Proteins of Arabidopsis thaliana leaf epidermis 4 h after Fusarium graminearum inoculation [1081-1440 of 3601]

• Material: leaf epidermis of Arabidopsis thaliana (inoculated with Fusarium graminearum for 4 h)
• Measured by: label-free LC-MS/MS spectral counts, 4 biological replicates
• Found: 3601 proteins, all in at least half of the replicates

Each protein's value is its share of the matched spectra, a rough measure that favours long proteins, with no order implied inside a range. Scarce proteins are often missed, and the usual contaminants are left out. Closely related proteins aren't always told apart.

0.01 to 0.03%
• AAE3 Oxalate--CoA ligase
• ABCB2 ABC transporter B family member 2
• ABCB25 ABC transporter B family member 25, mitochondrial
• ABCC1 ABC transporter C family member 1
• ABCE2 ABC transporter E family member 2
• ABCF1 ABC transporter F family member 1
• ABCF4 ABC transporter F family member 4
• ABCG11 ABC transporter G family member 11
• ABH1 Nuclear cap-binding protein subunit 1
• ACA10 Calcium-transporting ATPase 10, plasma membrane-type
• ACR12 ACT domain-containing protein ACR12
• ADF3 Actin-depolymerizing factor 3
• AKHSDH2 Bifunctional aspartokinase/homoserine dehydrogenase 2, chloroplastic
• AKR4C10 Aldo-keto reductase family 4 member C10
• AKR4C8 Aldo-keto reductase family 4 member C8
• ALDH3I1 Aldehyde dehydrogenase family 3 member I1, chloroplastic
• AMPD AMP deaminase
• AMY3 Alpha-amylase 3, chloroplastic
• AP4M AP-4 complex subunit mu
• APP2 Aminopeptidase P2
• APS2 ATP sulfurylase 2
• APX3 L-ascorbate peroxidase 3
• APXT L-ascorbate peroxidase T, chloroplastic
• ARGAH1 Arginase 1, mitochondrial
• ASP3 Aspartate aminotransferase 3, chloroplastic
• At1g01080 RNA-binding (RRM/RBD/RNP motifs) family protein
• At1g02080 transcription regulators
• At1g04170 eukaryotic translation initiation factor 2 gamma subunit
• At1g04430 Probable methyltransferase PMT8
• At1g07660 Histone H4
• At1g11360 Adenine nucleotide alpha hydrolases-like superfamily protein
• At1g11930 Predicted pyridoxal phosphate-dependent enzyme, YBL036C type
• At1g21440 Phosphoenolpyruvate carboxylase family protein
• At1g22280 Probable protein phosphatase 2C 9
• At1g29370 Kinase-related protein of unknown function (DUF1296)
• At1g30630 Coatomer subunit epsilon-1
• At1g47710 Serpin-ZX
• At1g60070 AP-1 complex subunit gamma-2
• At1g62780 unknown protein
• At1g63660 GMP synthase (glutamine-hydrolyzing), putative / glutamine amidotransferase, putative
• At1g64710 Alcohol dehydrogenase-like 4
• At1g70570 anthranilate phosphoribosyltransferase, putative
• At1g70820 phosphoglucomutase, putative / glucose phosphomutase, putative
• At1g75280 Isoflavone reductase homolog P3
• At1g77710 Ubiquitin-fold modifier 1
• At1g78150 unknown protein
• At2g03510 SPFH/Band 7/PHB domain-containing membrane-associated protein family
• At2g10940 Bifunctional inhibitor/lipid-transfer protein/seed storage 2S albumin superfamily protein
• At2g20760 Clathrin light chain 1
• At2g21250 NAD(P)-linked oxidoreductase superfamily protein
• At2g21385 unknown protein.
• At2g21620 Adenine nucleotide alpha hydrolases-like superfamily protein
• At2g24420 DNA repair ATPase-related
• At2g28720 Histone H2B.3
• At2g34460 Uncharacterized protein At2g34460, chloroplastic
• At2g35040 AICARFT/IMPCHase bienzyme family protein
• At2g36580 Pyruvate kinase family protein
• At2g40290 Eukaryotic translation initiation factor 2 subunit alpha homolog
• At2g43945 unknown protein
• At2g44310 Calcium-binding EF-hand family protein
• At2g45990 unknown protein
• At3g01520 Universal stress protein A-like protein
• At3g02730 Thioredoxin F1, chloroplastic
• At3g08740 elongation factor P (EF-P) family protein
• At3g08943 ARM repeat superfamily protein
• At3g14920 Peptide-N4-(N-acetyl-beta-glucosaminyl)asparagine amidase A protein
• At3g15260 Probable protein phosphatase 2C 39
• At3g16850 Pectin lyase-like superfamily protein
• At3g17020 Adenine nucleotide alpha hydrolases-like superfamily protein
• At3g17940 Galactose mutarotase-like superfamily protein
• At3g18860 transducin family protein / WD-40 repeat family protein
• At3g44330 INVOLVED IN: protein processing
• At3g45190 SIT4 phosphatase-associated family protein
• At3g47000 Glycosyl hydrolase family protein
• At3g56060 Glucose-methanol-choline (GMC) oxidoreductase family protein
• At3g57050 Cystathionine beta-lyase, chloroplastic
• At3g59020 Importin beta-like SAD2 homolog
• At3g61870 unknown protein
• At3g62110 Pectin lyase-like superfamily protein
• At3g63540 Thylakoid lumenal 19 kDa protein, chloroplastic
• At4g02580 NADH dehydrogenase [ubiquinone] flavoprotein 2, mitochondrial
• At4g03200 catalytics
• At4g10480 Nascent polypeptide-associated complex subunit alpha-like protein 4
• At4g13360 3-hydroxyisobutyryl-CoA hydrolase-like protein 3, mitochondrial
• At4g17830 Acetylornithine deacetylase
• At4g18030 Probable methyltransferase PMT14
• At4g26910 Dihydrolipoyllysine-residue succinyltransferase component of 2-oxoglutarate dehydrogenase complex 2, mitochondrial
• At4g29680 Alkaline-phosphatase-like family protein
• At4g35360 Pantothenate kinase
• At4g35850 Pentatricopeptide repeat-containing protein At4g35850, mitochondrial
• At4g36945 PLC-like phosphodiesterases superfamily protein
• At5g02890 HXXXD-type acyl-transferase family protein
• At5g09620 Octicosapeptide/Phox/Bem1p family protein
• At5g13200 GEM-like protein 5
• At5g23890 LOCATED IN: mitochondrion, chloroplast thylakoid membrane, chloroplast, plastid, chloroplast envelope
• At5g24710 Transducin/WD40 repeat-like superfamily protein
• At5g42220 Ubiquitin-like superfamily protein
• At5g45950 GDSL esterase/lipase At5g45950
• At5g48480 Uncharacterized protein At5g48480
• At5g48960 HAD-superfamily hydrolase, subfamily IG, 5'-nucleotidase
• At5g53140 Probable protein phosphatase 2C 76
• At5g61820 FUNCTIONS IN: molecular_function unknown
• At5g64430 Octicosapeptide/Phox/Bem1p family protein
• At5g65840 Thioredoxin superfamily protein
• ATJ3 Chaperone protein dnaJ 3
• ATP4 ATP synthase protein MI25
• ATR2 NADPH--cytochrome P450 reductase 2
• AVPL1 Pyrophosphate-energized membrane proton pump 2
• BCCP1 Biotin carboxyl carrier protein of acetyl-CoA carboxylase 1, chloroplastic
• BGAL1 Beta-galactosidase 1
• BGAL9 Beta-galactosidase 9
• BGLU26 Beta-glucosidase 26, peroxisomal
• BIG2 Brefeldin A-inhibited guanine nucleotide-exchange protein 2
• BRO1 Vacuolar-sorting protein BRO1
• BSL2 Serine/threonine-protein phosphatase BSL2
• CHI Endochitinase CHI
• CHI1 Chalcone--flavanone isomerase 1
• CLPR3 ATP-dependent Clp protease proteolytic subunit-related protein 3, chloroplastic
• COG1 Conserved oligomeric Golgi complex subunit 1
• COG5 Conserved oligomeric Golgi complex subunit 5
• COR15B Protein COLD-REGULATED 15B, chloroplastic
• COX5B-1 Cytochrome c oxidase subunit 5b-1, mitochondrial
• CPK21 Calcium-dependent protein kinase 21
• CPK32 Calcium-dependent protein kinase 32
• CPK5 Calcium-dependent protein kinase 5
• CRRSP38 Cysteine-rich repeat secretory protein 38
• CSD2 Superoxide dismutase [Cu-Zn] 2, chloroplastic
• CSI1 Protein CELLULOSE SYNTHASE INTERACTIVE 1
• CURT1B Protein CURVATURE THYLAKOID 1B, chloroplastic
• CWINV1 Beta-fructofuranosidase, insoluble isoenzyme CWINV1
• CYP19-3 Peptidyl-prolyl cis-trans isomerase CYP19-3
• CYP20-1 Peptidyl-prolyl cis-trans isomerase CYP20-1
• CYP86A2 Cytochrome P450 86A2
• CYS4 Cysteine proteinase inhibitor 4
• CYTB5-D Cytochrome B5 isoform D
• DAAT D-amino-acid transaminase, chloroplastic
• DEGP1 Protease Do-like 1, chloroplastic
• DEGP2 Protease Do-like 2, chloroplastic
• DRP1C Phragmoplastin DRP1C
• DRP3A Dynamin-related protein 3A
• DRP3B Dynamin-related protein 3B
• DRT102 DNA damage-repair/toleration protein DRT102
• DSP4 Phosphoglucan phosphatase DSP4, chloroplastic
• EIF4B1 Eukaryotic translation initiation factor 4B1
• ENODL15 Early nodulin-like protein 15
• EPSIN2 Clathrin interactor EPSIN 2
• ERF1-3 Eukaryotic peptide chain release factor subunit 1-3
• FAB2 Stearoyl-[acyl-carrier-protein] 9-desaturase 7, chloroplastic
• FAP1 Fatty-acid-binding protein 1
• FFC Signal recognition particle subunit SRP54, chloroplastic
• FIP1 GEM-like protein 1
• FKBP15-1 Peptidyl-prolyl cis-trans isomerase FKBP15-1
• FKBP16-3 Peptidyl-prolyl cis-trans isomerase FKBP16-3, chloroplastic
• FKBP19 Peptidyl-prolyl cis-trans isomerase FKBP19, chloroplastic
• FYPP3 Phytochrome-associated serine/threonine-protein phosphatase 3
• FZL Probable transmembrane GTPase FZO-like, chloroplastic
• GAL1 Galactokinase
• GAMMACAL2 Gamma carbonic anhydrase-like 2, mitochondrial
• GDH3 Glycine cleavage system H protein 3, mitochondrial
• GDI2 Guanosine nucleotide diphosphate dissociation inhibitor 2
• GET3A ATPase GET3A
• GGT1 Glutathione hydrolase 1
• GLDH L-galactono-1,4-lactone dehydrogenase, mitochondrial
• GLDP2 Glycine dehydrogenase (decarboxylating) 2, mitochondrial
• GLPK Glycerol kinase
• GLX2-2 Hydroxyacylglutathione hydrolase cytoplasmic
• GLX2-4 Probable hydroxyacylglutathione hydrolase 2, chloroplastic
• GMII Alpha-mannosidase 2
• GRF4 14-3-3-like protein GF14 phi
• GRV2 DnaJ homolog subfamily C GRV2
• GRXC4 Glutaredoxin-C4
• GSTT1 Glutathione S-transferase T1
• GSTU17 Glutathione S-transferase U17
• GSTU20 Glutathione S-transferase U20
• HGO Homogentisate 1,2-dioxygenase
• HINT1 Adenylylsulfatase HINT1
• HSP70-2 Heat shock 70 kDa protein 2
• HSP70-4 Heat shock 70 kDa protein 4
• IAR4 Pyruvate dehydrogenase E1 component subunit alpha-2, mitochondrial
• ILL4 IAA-amino acid hydrolase ILR1-like 4
• IMDH3 3-isopropylmalate dehydrogenase 3, chloroplastic
• IMPA4 Importin subunit alpha-4
• IMPL1 Phosphatase IMPL1, chloroplastic
• IPS1 Inositol-3-phosphate synthase isozyme 1
• ISPH 4-hydroxy-3-methylbut-2-enyl diphosphate reductase, chloroplastic
• ISS1 Aromatic aminotransferase ISS1
• KAT5 3-ketoacyl-CoA thiolase 5, peroxisomal
• KCR1 Very-long-chain 3-oxoacyl-CoA reductase 1
• KCS3 3-ketoacyl-CoA synthase 3
• KDSA1 2-dehydro-3-deoxyphosphooctonate aldolase 1
• KIN14A Kinesin-like protein KIN-14A
• KING1 SNF1-related protein kinase regulatory subunit gamma-1
• LACS6 Long chain acyl-CoA synthetase 6, peroxisomal
• LACS8 Long chain acyl-CoA synthetase 8
• LAP2 Leucine aminopeptidase 2, chloroplastic
• LECRK41 L-type lectin-domain containing receptor kinase IV.1
• LHCA5 Photosystem I chlorophyll a/b-binding protein 5, chloroplastic
• LON1 Lon protease homolog 1, mitochondrial
• LYM1 LysM domain-containing GPI-anchored protein 1
• MES3 Methylesterase 3
• Mge2 GrpE protein homolog 2, mitochondrial
• MRF1 MA3 DOMAIN-CONTAINING TRANSLATION REGULATORY FACTOR 1
• MRF3 MA3 DOMAIN-CONTAINING TRANSLATION REGULATORY FACTOR 3
• MSR4 Peptide methionine sulfoxide reductase A4, chloroplastic
• MUR1 GDP-mannose 4,6 dehydratase 2
• NAA15 N-terminal acetyltransferase A complex auxiliary subunit NAA15
• NAD9 NADH dehydrogenase [ubiquinone] iron-sulfur protein 3
• NAGK Acetylglutamate kinase, chloroplastic
• NAGLU Alpha-N-acetylglucosaminidase
• NAP1;1 Nucleosome assembly protein 1;1
• NCER2 Neutral ceramidase 2
• NCL Sodium/calcium exchanger NCL
• NDPK2 Nucleoside diphosphate kinase II, chloroplastic
• NIT3 Nitrilase 3
• NRS/ER Bifunctional dTDP-4-dehydrorhamnose 3,5-epimerase/dTDP-4-dehydrorhamnose reductase
• NTF2B Nuclear transport factor 2B
• NTRC NADPH-dependent thioredoxin reductase 3
• OHP2 Light-harvesting complex-like protein OHP2, chloroplastic
• OST1B Dolichyl-diphosphooligosaccharide--protein glycosyltransferase subunit 1B
• OTC Ornithine transcarbamylase, chloroplastic
• OVA5 Lysine--tRNA ligase, chloroplastic/mitochondrial
• OVA6 Proline--tRNA ligase, chloroplastic/mitochondrial
• P23-1 Co-chaperone protein p23-1
• PANK2 Pantothenate kinase 2
• PAP13 Probable plastid-lipid-associated protein 13, chloroplastic
• PAP2 Probable inactive purple acid phosphatase 2
• PAP3 Probable plastid-lipid-associated protein 3, chloroplastic
• PAP8 Probable plastid-lipid-associated protein 8, chloroplastic
• PAPP5 Serine/threonine-protein phosphatase 5
• PAT Bifunctional aspartate aminotransferase and glutamate/aspartate-prephenate aminotransferase
• PBE1 Proteasome subunit beta type-5-A
• PCNA2 Proliferating cell nuclear antigen 2
• PDIL1-6 Protein disulfide isomerase-like 1-6
• PDIL2-3 Protein disulfide-isomerase 2-3
• PDIL5-2 Protein disulfide-isomerase 5-2
• PETE Plastocyanin minor isoform, chloroplastic
• PFD2 Prefoldin subunit 2
• PFK5 ATP-dependent 6-phosphofructokinase 5, chloroplastic
• PFP-BETA1 Pyrophosphate--fructose 6-phosphate 1-phosphotransferase subunit beta 1
• PFP-BETA2 Pyrophosphate--fructose 6-phosphate 1-phosphotransferase subunit beta 2
• PGD3 6-phosphogluconate dehydrogenase, decarboxylating 3, chloroplastic
• PGIP1 Polygalacturonase inhibitor 1
• PGL3 6-phosphogluconolactonase 3, chloroplastic
• PGL5 Probable 6-phosphogluconolactonase 5
• PIP1-2 Aquaporin PIP1-2
• PIP1-5 Probable aquaporin PIP1-5
• PKP2 Plastidial pyruvate kinase 2
• PLC2 Phosphoinositide phospholipase C 2
• PLDDELTA Phospholipase D delta
• PMD2 Peroxisomal and mitochondrial division factor 2
• PME25 Probable pectinesterase/pectinesterase inhibitor 25
• PMI1 Protein PLASTID MOVEMENT IMPAIRED 1
• PNP1 Polyribonucleotide nucleotidyltransferase 1, chloroplastic
• PPD1 PsbP domain-containing protein 1, chloroplastic
• PPOX2 Pyridoxine/pyridoxamine 5'-phosphate oxidase 2
• PRP39-1 Pre-mRNA-processing factor 39-1
• PRS4 Ribose-phosphate pyrophosphokinase 4
• PSA3 Photosystem I assembly factor PSA3, chloroplastic
• PSAG Photosystem I reaction center subunit V, chloroplastic
• PSAH2 Photosystem I reaction center subunit VI-2, chloroplastic
• psbH Photosystem II reaction center protein H
• PSBR Photosystem II 10 kDa polypeptide, chloroplastic
• PSL4 Glucosidase 2 subunit beta
• PSP Phosphoserine phosphatase, chloroplastic
• PSRP2 Small ribosomal subunit protein cS22
• PTP1 Protein-tyrosine-phosphatase PTP1
• PUR5 Phosphoribosylformylglycinamidine cyclo-ligase, chloroplastic
• PXG3 Probable peroxygenase 3
• PYD2 Dihydropyrimidinase
• PYL1 Abscisic acid receptor PYL1
• PYR1 Abscisic acid receptor PYR1
• PYRB Aspartate carbamoyltransferase, chloroplastic
• RABA1A Ras-related protein RABA1a
• RABE1C Ras-related protein RABE1c
• RAF1.2 Rubisco accumulation factor 1.2, chloroplastic
• RCCR Red chlorophyll catabolite reductase, chloroplastic
• RGGA RGG repeats nuclear RNA binding protein A
• RGGB RGG repeats nuclear RNA binding protein B
• RGP5 Probable UDP-arabinopyranose mutase 5
• RNP1 Heterogeneous nuclear ribonucleoprotein 1
• RPL12B Large ribosomal subunit protein uL11y
• RPL13AA Large ribosomal subunit protein uL13z
• RPL13AB Large ribosomal subunit protein uL13y
• RPL15 Large ribosomal subunit protein uL15c
• RPL18B Large ribosomal subunit protein eL18y
• RPL18C Large ribosomal subunit protein eL18x
• RPL21 Large ribosomal subunit protein bL21c
• RPL26A Large ribosomal subunit protein uL24z
• RPL27B Large ribosomal subunit protein eL27y
• RPL29 Large ribosomal subunit protein uL29c
• RPL32A Large ribosomal subunit protein eL32z
• RPL4 Large ribosomal subunit protein uL4c
• RPL6 Large ribosomal subunit protein uL6c
• RPL6A Large ribosomal subunit protein eL6z
• RPL8A Large ribosomal subunit protein uL2z
• RPL9 Large ribosomal subunit protein bL9c
• RPN11 26S proteasome non-ATPase regulatory subunit 14 homolog
• RPN5A 26S proteasome non-ATPase regulatory subunit 12 homolog A
• RPN9B 26S proteasome non-ATPase regulatory subunit 13 homolog B
• RPP2A Large ribosomal subunit protein P2z
• RPS10 Small ribosomal subunit protein uS10c
• RPS10B Small ribosomal subunit protein eS10y
• RPS11A Small ribosomal subunit protein uS17z
• RPS13 Small ribosomal subunit protein uS13c
• RPS17A Small ribosomal subunit protein eS17z
• RPS26B Small ribosomal subunit protein eS26z
• rps5 Small ribosomal subunit protein uS5c
• RPS6A Small ribosomal subunit protein eS6z
• rps8 Small ribosomal subunit protein uS8c
• RPT2 Root phototropism protein 2
• SCPL25 Serine carboxypeptidase-like 25
• SCPL26 Serine carboxypeptidase-like 26
• SDH Sorbitol dehydrogenase
• SDH2-1 Succinate dehydrogenase [ubiquinone] iron-sulfur subunit 1, mitochondrial
• SDH5 Succinate dehydrogenase subunit 5, mitochondrial
• SEC10a Exocyst complex component SEC10a
• SEC6 Exocyst complex component SEC6
• SECA1 Protein translocase subunit SECA1, chloroplastic
• SKP1A SKP1-like protein 1A
• SNF4 Sucrose nonfermenting 4-like protein
• SOT11 Cytosolic sulfotransferase 11
• SOT16 Cytosolic sulfotransferase 16
• SPDSYN2 Spermidine synthase 2
• SPP2 Probable sucrose-phosphatase 2
• SQD1 UDP-sulfoquinovose synthase, chloroplastic
• SSL3 Protein STRICTOSIDINE SYNTHASE-LIKE 3
• STL2P SEC12-like protein 2
• STN7 Serine/threonine-protein kinase STN7, chloroplastic
• STT3B Dolichyl-diphosphooligosaccharide--protein glycosyltransferase subunit STT3B
• SUFE1 SufE-like protein 1, chloroplastic/mitochondrial
• SUMO2 Small ubiquitin-related modifier 2
• SYP71 Syntaxin-71
• TGD2 Protein TRIGALACTOSYLDIACYLGLYCEROL 2, chloroplastic
• TIC55 Protein TIC 55, chloroplastic
• TIL Temperature-induced lipocalin-1
• TIM10 Mitochondrial import inner membrane translocase subunit TIM10
• TIM9 Mitochondrial import inner membrane translocase subunit TIM9
• TMK4 Receptor-like kinase TMK4
• TMN11 Transmembrane 9 superfamily member 11
• TMN12 Transmembrane 9 superfamily member 12
• TMN8 Transmembrane 9 superfamily member 8
• TMN9 Transmembrane 9 superfamily member 9
• TOL3 TOM1-like protein 3
• TPK1 Thiamine pyrophosphokinase 1
• TPLATE Protein TPLATE
• TPS7 Probable alpha,alpha-trehalose-phosphate synthase [UDP-forming] 7
• UAH Ureidoglycolate hydrolase
• UBP12 Ubiquitin C-terminal hydrolase 12
• UGE1 Bifunctional UDP-glucose 4-epimerase and UDP-xylose 4-epimerase 1
• UGP1 UTP--glucose-1-phosphate uridylyltransferase 1
• UGT89C1 Flavonol 7-O-rhamnosyltransferase
• UMK3 UMP-CMP kinase 3
• VEP1 3-oxo-Delta(4,5)-steroid 5-beta-reductase
• VHA-G1 V-type proton ATPase subunit G1
• VPS26B Vacuolar protein sorting-associated protein 26B
• VPS35C Vacuolar protein sorting-associated protein 35C
• VSR4 Vacuolar-sorting receptor 4
• VTE3 2-methyl-6-phytyl-1,4-hydroquinone methyltransferase, chloroplastic
• XTH4 Xyloglucan endotransglucosylase/hydrolase protein 4
• YMF19 ATP synthase protein YMF19